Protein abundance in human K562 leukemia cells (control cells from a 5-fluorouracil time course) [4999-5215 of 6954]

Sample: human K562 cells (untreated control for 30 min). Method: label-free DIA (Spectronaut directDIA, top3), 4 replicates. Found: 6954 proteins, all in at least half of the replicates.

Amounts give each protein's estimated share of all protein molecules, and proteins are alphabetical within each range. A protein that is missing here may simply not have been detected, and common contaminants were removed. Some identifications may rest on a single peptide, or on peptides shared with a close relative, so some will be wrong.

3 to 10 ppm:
- ABCC4, ATP-binding cassette sub-family C member 4
- ACAD10, Acyl-CoA dehydrogenase family member 10
- ACTMAP, Actin maturation protease
- ADAM9, Disintegrin and metalloproteinase domain-containing protein 9
- AGPAT4, 1-acyl-sn-glycerol-3-phosphate acyltransferase delta
- ALDH1L2, Mitochondrial 10-formyltetrahydrofolate dehydrogenase
- ALG3, Dol-P-Man:Man(5)GlcNAc(2)-PP-Dol alpha-1,3-mannosyltransferase
- ANKRD54, Ankyrin repeat domain-containing protein 54
- ANO6, Anoctamin-6
- AP1G2, AP-1 complex subunit gamma-like 2
- ARL6, ADP-ribosylation factor-like protein 6
- ASB15, Ankyrin repeat and SOCS box protein 15
- ASPH, Aspartyl/asparaginyl beta-hydroxylase
- ATG5, Autophagy protein 5
- BBLN, Bublin coiled-coil protein
- BECN1, Beclin-1
- BET1, BET1 homolog
- BICD2, Protein bicaudal D homolog 2
- BPGM, Bisphosphoglycerate mutase
- BRPF1, Peregrin
- C1orf122, Uncharacterized protein C1orf122
- C2CD2L, Phospholipid transfer protein C2CD2L
- C6orf120, UPF0669 protein C6orf120
- CAB39L, Calcium-binding protein 39-like
- CCDC51, Mitochondrial potassium channel
- CCDC97, Coiled-coil domain-containing protein 97
- CD58, Lymphocyte function-associated antigen 3
- CD9, CD9 antigen
- CECR2, Chromatin remodeling regulator CECR2
- CENPQ, Centromere protein Q
- CEP250, Centrosome-associated protein CEP250
- CEP76, Centrosomal protein of 76 kDa
- CFL2, Cofilin-2
- CHMP1B, Charged multivesicular body protein 1b
- CNPY4, Protein canopy homolog 4
- COL21A1, Collagen alpha-1(XXI) chain
- COL23A1, Collagen alpha-1(XXIII) chain
- COQ8A, Atypical kinase COQ8A, mitochondrial
- CORO2A, Coronin-2A
- CP, Ceruloplasmin
- CRELD1, Protein disulfide isomerase CRELD1
- CTNNBIP1, Beta-catenin-interacting protein 1
- CWC27, Spliceosome-associated protein CWC27 homolog
- CYBRD1, Plasma membrane ascorbate-dependent reductase CYBRD1
- DCAF10, DDB1- and CUL4-associated factor 10
- DCAF6, DDB1- and CUL4-associated factor 6
- DECR2, Peroxisomal 2,4-dienoyl-CoA reductase [(3E)-enoyl-CoA-producing]
- DEGS1, Sphingolipid delta(4)-desaturase DES1
- DGAT1, Diacylglycerol O-acyltransferase 1
- DGCR8, Microprocessor complex subunit DGCR8
- DNAJC13, DnaJ homolog subfamily C member 13
- DPY19L1, Protein C-mannosyl-transferase DPY19L1
- DTWD2, tRNA-uridine aminocarboxypropyltransferase 2
- DYNLT3, Dynein light chain Tctex-type 3
- EEF1AKMT2, EEF1A lysine methyltransferase 2
- EFR3A, Protein EFR3 homolog A
- ELP5, Elongator complex protein 5
- EMP3, Epithelial membrane protein 3
- ENGASE, Cytosolic endo-beta-N-acetylglucosaminidase
- ERC1, ELKS/Rab6-interacting/CAST family member 1
- ERCC4, DNA repair endonuclease XPF
- ESRRA, Steroid hormone receptor ERR1
- ETNK1, Ethanolamine kinase 1
- FAHD1, Oxaloacetate tautomerase FAHD1, mitochondrial
- FAM118B, Protein FAM118B
- FAM241A, Uncharacterized protein FAM241A
- FBXL20, F-box/LRR-repeat protein 20
- FBXW11, F-box/WD repeat-containing protein 11
- FDX2, Ferredoxin-2, mitochondrial
- FIG4, Polyphosphoinositide phosphatase
- FNBP1, Formin-binding protein 1
- FNDC3A, Fibronectin type-III domain-containing protein 3A
- FRRS1, Ferric-chelate reductase 1
- GAB2, GRB2-associated-binding protein 2
- GALNT12, Polypeptide N-acetylgalactosaminyltransferase 12
- GALT, Galactose-1-phosphate uridylyltransferase
- GDAP2, Ganglioside-induced differentiation-associated protein 2
- GFER, FAD-linked sulfhydryl oxidase ALR
- GLCCI1, Glucocorticoid-induced transcript 1 protein
- GLTP, Glycolipid transfer protein
- GNB4, Guanine nucleotide-binding protein subunit beta-4
- GPALPP1, GPALPP motifs-containing protein 1
- GPAT3, Glycerol-3-phosphate acyltransferase 3
- GRAMD1A, Protein Aster-A
- GTF2H1, General transcription factor IIH subunit 1
- HECTD4, Probable E3 ubiquitin-protein ligase HECTD4
- HOOK2, Protein Hook homolog 2
- HOXB4, Homeobox protein Hox-B4
- HSPA1L, Heat shock 70 kDa protein 1-like
- HUS1, Checkpoint protein HUS1
- IFT74, Intraflagellar transport protein 74 homolog
- ING2, Inhibitor of growth protein 2
- INTS12, Integrator complex subunit 12
- INTS2, Integrator complex subunit 2
- IP6K1, Inositol hexakisphosphate kinase 1
- ITM2C, Integral membrane protein 2C
- KCTD15, BTB/POZ domain-containing protein KCTD15
- KIAA0513, Uncharacterized protein KIAA0513
- KLHL18, Kelch-like protein 18
- LANCL2, LanC-like protein 2
- LIMD1, LIM domain-containing protein 1
- LRRC58, Leucine-rich repeat-containing protein 58
- LRRC8A, Volume-regulated anion channel subunit LRRC8A
- LYRM4, LYR motif-containing protein 4
- MASTL, Serine/threonine-protein kinase greatwall
- MCRIP2, MAPK regulated corepressor interacting protein 2
- MEAF6, Chromatin modification-related protein MEAF6
- MECR, Enoyl-[acyl-carrier-protein] reductase, mitochondrial
- METTL15, 12S rRNA N(4)-cytidine methyltransferase METTL15
- MFF, Mitochondrial fission factor
- MND1, Meiotic nuclear division protein 1 homolog
- MPV17L2, Mpv17-like protein 2
- MSI1, RNA-binding protein Musashi homolog 1
- MSMO1, Methylsterol monooxygenase 1
- MTFMT, Methionyl-tRNA formyltransferase, mitochondrial
- MTFR1, Mitochondrial fission regulator 1
- MTMR1, Phosphatidylinositol-3-phosphate phosphatase MTMR1
- MTMR6, Phosphatidylinositol-3,5-bisphosphate 3-phosphatase MTMR6
- MZT1, Mitotic-spindle organizing protein 1
- NAA30, N-alpha-acetyltransferase 30
- NADK, NAD kinase
- NCK2, Cytoplasmic protein NCK2
- NCR3LG1, Natural cytotoxicity triggering receptor 3 ligand 1
- NES, Nestin
- NFKBIE, NF-kappa-B inhibitor epsilon
- NOSTRIN, Nostrin
- OIP5, Protein Mis18-beta
- OSGEPL1, tRNA N6-adenosine threonylcarbamoyltransferase, mitochondrial
- OXR1, Oxidation resistance protein 1
- PBX2, Pre-B-cell leukemia transcription factor 2
- PDE4DIP, Myomegalin
- PHF10, PHD finger protein 10
- PHKA1, Phosphorylase b kinase regulatory subunit alpha, skeletal muscle isoform
- PIGG, GPI ethanolamine phosphate transferase 2, catalytic subunit
- PLEKHF1, Pleckstrin homology domain-containing family F member 1
- POLR3G, DNA-directed RNA polymerase III subunit RPC7
- POM121C/POM121, Nuclear envelope pore membrane protein POM 121C
- PPP1R21, Protein phosphatase 1 regulatory subunit 21
- PPP2R2D, Serine/threonine-protein phosphatase 2A 55 kDa regulatory subunit B delta isoform
- PPP6R2, Serine/threonine-protein phosphatase 6 regulatory subunit 2
- PRMT6, Protein arginine N-methyltransferase 6
- PRTFDC1, Phosphoribosyltransferase domain-containing protein 1
- PSMC3IP, Homologous-pairing protein 2 homolog
- PTPRD, Receptor-type tyrosine-protein phosphatase delta
- PXN, Paxillin
- R3HDM4, R3H domain-containing protein 4
- RABGEF1, Rab5 GDP/GTP exchange factor
- RAD1, Cell cycle checkpoint protein RAD1
- RANBP10, Ran-binding protein 10
- RBBP8, DNA endonuclease RBBP8
- RBM45, RNA-binding protein 45
- RBM47, RNA-binding protein 47
- RIOX1, Ribosomal oxygenase 1
- RMND1, Required for meiotic nuclear division protein 1 homolog
- RPAIN, RPA-interacting protein
- RRP7A, Ribosomal RNA-processing protein 7 homolog A
- S100A4, Protein S100-A4
- SAP130, Histone deacetylase complex subunit SAP130
- SEMA4B, Semaphorin-4B
- SENP1, Sentrin-specific protease 1
- SEPHS2, Selenide, water dikinase 2
- SKIC3, Superkiller complex protein 3
- SLC17A5, Sialin
- SLC25A33, Solute carrier family 25 member 33
- SLC25A42, Mitochondrial coenzyme A transporter SLC25A42
- SLC30A5, Proton-coupled zinc antiporter SLC30A5
- SLC33A1, Acetyl-coenzyme A transporter 1
- SLC35B1, Solute carrier family 35 member B1
- SMAD3, Mothers against decapentaplegic homolog 3
- SMCR8, Guanine nucleotide exchange protein SMCR8
- SMG7, Nonsense-mediated mRNA decay factor SMG7
- SMPD1, Sphingomyelin phosphodiesterase
- SMYD2, N-lysine methyltransferase SMYD2
- SQLE, Squalene monooxygenase
- SRGAP2, SLIT-ROBO Rho GTPase-activating protein 2
- STEEP1, STING ER exit protein
- STK39, STE20/SPS1-related proline-alanine-rich protein kinase
- SULT4A1, Sulfotransferase 4A1
- TAF10, Transcription initiation factor TFIID subunit 10
- TAL1, T-cell acute lymphocytic leukemia protein 1
- TARBP1, tRNA (guanosine(18)-2'-O)-methyltransferase TARBP1
- TDG, G/T mismatch-specific thymine DNA glycosylase
- TENT2, Poly(A) RNA polymerase GLD2
- TIMELESS, Protein timeless homolog
- TIMM10B, Mitochondrial import inner membrane translocase subunit Tim10 B
- TIMM22, Mitochondrial import inner membrane translocase subunit Tim22
- TLCD4, TLC domain-containing protein 4
- TLK2, Serine/threonine-protein kinase tousled-like 2
- TMBIM6, Bax inhibitor 1
- TMF1, TATA element modulatory factor
- TNFAIP8, Tumor necrosis factor alpha-induced protein 8
- TOM1L2, TOM1-like protein 2
- TOMM6, Mitochondrial import receptor subunit TOM6 homolog
- TOPBP1, DNA topoisomerase 2-binding protein 1
- TRABD, TraB domain-containing protein
- TTC28, Tetratricopeptide repeat protein 28
- TTL, Tubulin--tyrosine ligase
- TUT4, Terminal uridylyltransferase 4
- TUT7, Terminal uridylyltransferase 7
- UGGT2, UDP-glucose:glycoprotein glucosyltransferase 2
- UNC119B, Protein unc-119 homolog B
- USF1, Upstream stimulatory factor 1
- USP20, Ubiquitin carboxyl-terminal hydrolase 20
- UXT, Protein UXT
- VPS72, Vacuolar protein sorting-associated protein 72 homolog
- VRK2, Serine/threonine-protein kinase VRK2
- WDR62, WD repeat-containing protein 62
- WDR81, WD repeat-containing protein 81
- WNK2, Serine/threonine-protein kinase WNK2
- WRAP53, Telomerase Cajal body protein 1
- XIRP2, Xin actin-binding repeat-containing protein 2
- YIF1A, Protein YIF1A
- ZCCHC17, Zinc finger CCHC domain-containing protein 17
- ZFP91, E3 ubiquitin-protein ligase ZFP91
- ZFYVE16, Zinc finger FYVE domain-containing protein 16
- ZMAT2, Zinc finger matrin-type protein 2
- ZNHIT6, Box C/D snoRNA protein 1